PA4049 (Solute-binding protein family 3/N-terminal domain-containing protein), Pseudomonas aeruginosa

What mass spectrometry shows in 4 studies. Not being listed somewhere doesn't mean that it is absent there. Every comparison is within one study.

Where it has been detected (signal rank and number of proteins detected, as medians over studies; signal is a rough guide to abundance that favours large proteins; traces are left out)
cultured cells (Pseudomonas aeruginosa with Pseudomonas phage WCHPA-P1): no. 1700 of 3400 (1 study)
cultured cells: no. 2200 of 4000 (2 studies, 1800 to 2600)

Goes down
oxaborole-resistant mutant 5 vs wild type [Pseudomonas aeruginosa cultured in LB medium to early stationary phase]: 2.7× (n=4)
oxaborole-resistant mutant 7 vs wild type [Pseudomonas aeruginosa cultured in LB medium to early stationary phase]: 2.1× (n=4)
oxaborole-resistant mutant 10 vs wild type [Pseudomonas aeruginosa cultured in LB medium to early stationary phase]: 4.6× (n=4)
oxaborole-resistant mutant 11 vs wild type [Pseudomonas aeruginosa cultured in LB medium to early stationary phase]: 5.6× (n=4)